**Pseudomonas aeruginosa PA0308, Serine aminopeptidase S33 domain-containing protein**

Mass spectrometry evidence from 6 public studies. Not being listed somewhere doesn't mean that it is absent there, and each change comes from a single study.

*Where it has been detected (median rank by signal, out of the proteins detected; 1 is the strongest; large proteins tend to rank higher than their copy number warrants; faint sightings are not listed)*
• cultured cells (Pseudomonas aeruginosa with Pseudomonas phage WCHPA-P1): #1700 of 3400 (1 study)
• cultured cells (Pseudomonas aeruginosa with Pseudomonas phage phiKZ): #1700 of 2700 (1 study)
• cultured cells: #2000 of 3800 (4 studies, 390 to 2500)

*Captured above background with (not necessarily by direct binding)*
• 20 µM D3 probe enrichment vs DMSO — streptavidin enrichments of D3 probe-labelled proteins from Pseudomonas aeruginosa PAO1 cells — 2× (n=4)
• 50 µM D3 probe enrichment vs DMSO — streptavidin enrichments of D3 probe-labelled proteins from Pseudomonas aeruginosa PAO1 cells — 2.6× (n=4)
• 100 µM D3 probe enrichment vs DMSO — streptavidin enrichments of D3 probe-labelled proteins from Pseudomonas aeruginosa PAO1 cells — 5.3× (n=4)
• 10 µM D3 probe enrichment vs DMSO — streptavidin enrichments of D3 probe-labelled proteins from Pseudomonas aeruginosa PAO1 cells — 5.7× (n=4)